== CNAG_01547 (WD-repeat protein), Cryptococcus neoformans ==

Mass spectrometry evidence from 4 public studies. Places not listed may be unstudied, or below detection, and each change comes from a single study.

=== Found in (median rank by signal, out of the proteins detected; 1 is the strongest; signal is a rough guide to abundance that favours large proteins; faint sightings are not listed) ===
  cultured cells — #800 of 2700 (3 studies, 680 to 880)

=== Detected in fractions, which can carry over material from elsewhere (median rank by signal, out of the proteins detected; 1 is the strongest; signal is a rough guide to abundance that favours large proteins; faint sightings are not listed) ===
  cultured cells, cytoplasm — #200 of 820 (1 study)

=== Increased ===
  DMEM at 37°C and 5% CO2 vs YPD at 30°C, wild type [Cryptococcus neoformans KN99 cells]: 2.8-fold (n=4)